# CG1648, CG1648, isoform A, Drosophila melanogaster

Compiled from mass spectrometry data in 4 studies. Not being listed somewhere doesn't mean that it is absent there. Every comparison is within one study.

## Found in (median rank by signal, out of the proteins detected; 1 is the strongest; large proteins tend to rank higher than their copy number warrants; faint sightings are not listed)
male accessory gland: #73 of 1500 (1 study)
female reproductive tract: #87 of 1700 (1 study)
whole body: #500 of 3100 (1 study)

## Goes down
Fl(2)d knockdown vs lacZ control knockdown, in Drosophila S2R+ cells: 1.9x (n=4)

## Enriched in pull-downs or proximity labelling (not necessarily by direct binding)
cytosolic V5-TurboID vs lacZ without TurboID, in NeutrAvidin pull-downs of biotinylated proteins from fat body of Drosophila melanogaster larvae 0 h after wing imaginal disc ablation: 3.3x (n=3)
cytosolic V5-TurboID vs lacZ without TurboID, in NeutrAvidin pull-downs of biotinylated proteins from fat body of non-ablated Drosophila melanogaster larvae, sampled at the 0 h time point: quantified only in cytosolic V5-TurboID (n=3)